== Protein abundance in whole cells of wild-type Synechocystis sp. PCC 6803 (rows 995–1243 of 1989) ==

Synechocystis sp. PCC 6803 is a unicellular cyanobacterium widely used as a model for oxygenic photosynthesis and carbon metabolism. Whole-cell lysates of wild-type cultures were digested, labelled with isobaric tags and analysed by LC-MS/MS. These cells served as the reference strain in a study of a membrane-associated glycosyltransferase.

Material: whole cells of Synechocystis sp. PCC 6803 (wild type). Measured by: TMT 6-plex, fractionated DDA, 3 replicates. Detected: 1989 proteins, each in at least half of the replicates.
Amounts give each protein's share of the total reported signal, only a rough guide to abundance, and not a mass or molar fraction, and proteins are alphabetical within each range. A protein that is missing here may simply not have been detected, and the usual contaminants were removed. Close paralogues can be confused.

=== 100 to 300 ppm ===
id,description
accA,Acetyl-coenzyme A carboxylase carboxyl transferase subunit alpha
adhA,Aldehyde reductase AdhA
adk2,Adenylate kinase 2
apt,Adenine phosphoribosyltransferase
aroE,Shikimate dehydrogenase (NADP(+))
atpF2,ATP synthase subunit b'
btpA,Photosystem I biogenesis protein BtpA
ccaA,Carbonic anhydrase
ccmO,Carboxysome assembly protein CcmO
ccmP,Carboxysome shell protein CcmP
chlB,Light-independent protochlorophyllide reductase subunit B
clpP2,ATP-dependent Clp protease proteolytic subunit 2
cpcT,Chromophore lyase CpcT/CpeT
crtB,15-cis-phytoene synthase
ctpA,Carboxyl-terminal-processing protease
cugP,UTP--glucose-1-phosphate uridylyltransferase
dnaE-N,DNA polymerase III subunit alpha
fabD,Malonyl CoA-acyl carrier protein transacylase
gcvH,Glycine cleavage system H protein
gpsA,Glycerol-3-phosphate dehydrogenase [NAD(P)+]
hisC,Histidinol-phosphate aminotransferase
kaiA,Circadian clock oscillator protein KaiA
minC,Probable septum site-determining protein MinC
mnmA,tRNA-specific 2-thiouridylase MnmA
moeA,Molybdopterin molybdenumtransferase
murB,UDP-N-acetylenolpyruvoylglucosamine reductase
murE,"UDP-N-acetylmuramoyl-L-alanyl-D-glutamate--2,6-diaminopimelate ligase"
mutS2,Endonuclease MutS2
ndhF,NAD(P)H-quinone oxidoreductase chain 5
ntcA,Global nitrogen regulator
nusB,Transcription antitermination protein NusB
pbsA1,Heme oxygenase 1
phaC,Poly(3-hydroxyalkanoate) polymerase subunit PhaC
phaP,Phasin PhaP
prfB,Peptide chain release factor 2
prmA,Ribosomal protein L11 methyltransferase
purM,Phosphoribosylformylglycinamidine cyclo-ligase
purU,Formyltetrahydrofolate deformylase
recR,Recombination protein RecR
rlmN,Probable dual-specificity RNA methyltransferase RlmN
rnz,Ribonuclease Z
rsgA,Small ribosomal subunit biogenesis GTPase RsgA
rsmG,Ribosomal RNA small subunit methyltransferase G
sfsA,Sugar fermentation stimulation protein homolog
sll0008,unknown protein
sll0027,"NADH dehydrogenase subunit 4 (involved in constitutive, low affinity CO2 uptake)"
sll0042,methyl-accepting chemotaxis protein for positive phototaxis
sll0067,glutathione S-transferase
sll0094,two-component sensor histidine kinase
sll0099,"precorrin-6y C5, 15-methyltransferase (decarboxylating)"
sll0147,Sll0147 protein
sll0162,Sll0162 protein
sll0166,a fusion protein between uroporphyrinogen-III C-methyltransferase (CobA/CorA) and uroporphyrinogen-III synthase (HemD)
sll0176,Sll0176 protein
sll0188,unknown protein
sll0216,Sll0216 protein
sll0222,putative purple acid phosphatase
sll0283,Sll0283 protein
sll0306,RNA polymerase group 2 sigma factor
sll0319,"periplasmic protein, function unknown"
sll0361,Sll0361 protein
sll0398,Deoxyguanosinetriphosphate triphosphohydrolase-like protein
sll0450,cytochrome b subunit of nitric oxide reductase
sll0482,unknown protein
sll0485,two-component response regulator NarL subfamily
sll0489,ATP-binding protein of ABC transporter
sll0501,Uncharacterized glycosyltransferase sll0501
sll0509,"similar to 5,5-P-1,P-4-tetraphosphate phosphorylase II"
sll0556,Na+/H+ antiporter
sll0572,Sll0572 protein
sll0575,probable lipopolysaccharide ABC transporter ATP binding subunit
sll0596,Sll0596 protein
sll0625,unknown protein
sll0644,probable esterase
sll0703,unknown protein
sll0729,probable DNA methyltransferase
sll0764,urea transport system ATP-binding protein
sll0813,cytochrome c oxidase subunit II
sll0815,unknown protein
sll0862,Sll0862 protein
sll0872,unknown protein
sll0877,Sll0877 protein
sll0888,Sll0888 protein
sll0915,periplasmic protease
sll0931,Sll0931 protein
sll0982,Uncharacterized thylakoid-associated protein sll0982
sll0993,potassium channel
sll0995,Sll0995 protein
sll1004,Sll1004 protein
sll1036,Sll1036 protein
sll1041,similar to sulfate transport ATP-binding protein CysA
sll1054,Sll1054 protein
sll1109,Sll1109 protein
sll1121,DNA 3'-5' helicase
sll1124,"two-component sensor histidine kinase, phytochrome-like protein"
sll1159,probable bacterioferritin comigratory protein
sll1174,unknown protein
sll1222,Sll1222 protein
sll1233,Sll1233 protein
sll1273,unknown protein
sll1338,unknown protein
sll1350,Sll1350 protein
sll1366,putative SNF2 helicase
sll1371,"cAMP receptor protein, essential for motility"
sll1434,penicillin-binding protein
sll1459,Putative 5'-nucleotidase alr3139
sll1531,unknown protein
sll1532,Sll1532 protein
sll1538,similar to beta-hexosaminidase a precursor
sll1568,fibrillin
sll1584,ferredoxin like protein
sll1601,Sll1601 protein
sll1608,Sll1608 protein
sll1612,folylpolyglutamate synthase
sll1613,Uncharacterized protein sll1613
sll1628,Sll1628 protein
sll1640,Sll1640 protein
sll1667,"periplasmic protein, similar to mitochondrial outer membrane 72K protein"
sll1672,two-component hybrid sensor and regulator
sll1675,Sll1675 protein
sll1687,unknown protein
sll1702,Ycf51-like protein
sll1766,Uncharacterized protein sll1766
sll1783,Uncharacterized protein sll1783
sll1854,exodeoxyribonuclease III
sll1863,unknown protein
sll1884,Sll1884 protein
sll1905,two-component hybrid sensor and regulator
sll1913,Sll1913 protein
sll1927,ABC transporter ATP-binding protein
sll1938,Sll1938 protein
sll1971,probable hexosyltransferase
sll5079,probable short chain dehydrogenase
sll6093,"chromosome partitioning protein, ParA family"
sll7044,plasmid partition protein ParA homolog
sll7085,unknown protein
sll7089,unknown protein
slr0007,probable sugar-phosphate nucleotidyltransferase
slr0042,probable porin
slr0055,anthranilate synthase component II
slr0056,chlorophyll a synthase
slr0058,Slr0058 protein
slr0064,Putative RNA methyltransferase slr0064
slr0086,similar to DnaK protein
slr0089,gamma-tocopherol methyltransferase
slr0091,aldehyde dehydrogenase
slr0093,DnAJ-like protein slr0093
slr0162,"a part of pilC, pilin biogenesis protein, required for twitching motility"
slr0163,"a part of pilC, pilin biogenesis protein, required for twitching motility"
slr0172,hypothetical protein
slr0262,unknown protein
slr0317,Slr0317 protein
slr0325,Slr0325 protein
slr0334,unknown protein
slr0376,Slr0376 protein
slr0384,sulfoquinovosyldiacylglycerol biosynthesis protein SqdX
slr0420,Slr0420 protein
slr0431,Slr0431 protein
slr0480,hypothetical protein YCF46
slr0565,Slr0565 protein
slr0624,UDP-N-acetylglucosamine 2-epimerase
slr0625,Slr0625 protein
slr0626,probable glycosyltransferase
slr0698,Slr0698 protein
slr0699,unknown protein
slr0739,geranylgeranyl pyrophosphate synthase
slr0740,Slr0740 protein
slr0829,unknown protein
slr0842,Slr0842 protein
slr0862,probable sugar kinase
slr0863,Metalloprotease slr0863
slr0865,Slr0865 protein
slr0872,Slr0872 protein
slr0930,Slr0930 protein
slr0982,probable polysaccharide ABC transporter ATP binding subunit
slr0989,Probable transcriptional regulatory protein slr0989
slr1034,Thylakoid-associated single-stranded DNA-binding protein slr1034
slr1035,Slr1035 protein
slr1039,Slr1039 protein
slr1064,probable glycosyltransferase
slr1066,unknown protein
slr1070,unknown protein
slr1073,unknown protein
slr1076,probable glycosyltransferase
slr1083,Slr1083 protein
slr1113,ATP-binding protein of ABC transporter
slr1117,Slr1117 protein
slr1173,Slr1173 protein
slr1201,urea transport system permease protein
slr1258,unknown protein
slr1263,Slr1263 protein
slr1266,Slr1266 protein
slr1273,Slr1273 protein
slr1276,Slr1276 protein
slr1302,protein involved in constitutive low affinity CO2 uptake
slr1417,Uncharacterized protein slr1417
slr1434,pyridine nucleotide transhydrogenase beta subunit
slr1435,PmbA protein homolog
slr1508,probable glycosyltransferase
slr1515,putative membrane protein required for bicarbonate uptake
slr1529,nitrogen assimilation regulatory protein
slr1537,unknown protein
slr1644,Slr1644 protein
slr1664,Slr1664 protein
slr1670,unknown protein
slr1686,Slr1686 protein
slr1721,Slr1721 protein
slr1724,Slr1724 protein
slr1742,probable cobyric acid synthase
slr1762,Slr1762 protein
slr1771,unknown protein
slr1773,unknown protein
slr1821,Putative zinc metalloprotease slr1821
slr1877,"2-hydroxyhepta-2,4-diene-1,7-dioate isomerase"
slr1880,Slr1880 protein
slr1881,ATP-binding subunit of the ABC-type Nat permease for neutral amino acids
slr1902,putative transposase
slr1939,unknown protein
slr1951,Slr1951 protein
slr2000,Slr2000 protein
slr2015,"type 4 pilin-like protein, essential for motility"
slr2032,hypothetical protein YCF23
slr2077,"probable ABC transporter, periplasmic binding protein"
slr2084,Slr2084 protein
slr2089,squalene-hopene-cyclase
slr2099,two-component hybrid sensor and regulator
slr2100,two-component response regulator
slr5051,unknown protein
slr6011,probable nuclease
slr6096,"type I restriction-modification system, M subunit (fragment)"
slr6100,Slr6100 protein
slr6102,"type I restriction-modification system, R subunit"
slr7012,Slr7012 protein
slr7061,unknown protein
slr7094,Slr7094 protein
slr8015,"plasmid partitioning protein, ParA family"
slr8023,probable esterase
smf,Protein Smf
smpB,SsrA-binding protein
speB1,N(1)-aminopropylagmatine ureohydrolase
spkC,Serine/threonine-protein kinase C
ssl0511,Ssl0511 protein
ssl2009,Thylakoid membrane protein ssl2009
ssl3389,hypothetical protein
ssl8003,unknown protein
ssr1260,hypothetical protein
ssr2406,unknown protein
trpD,Anthranilate phosphoribosyltransferase
yefM,Antitoxin YefM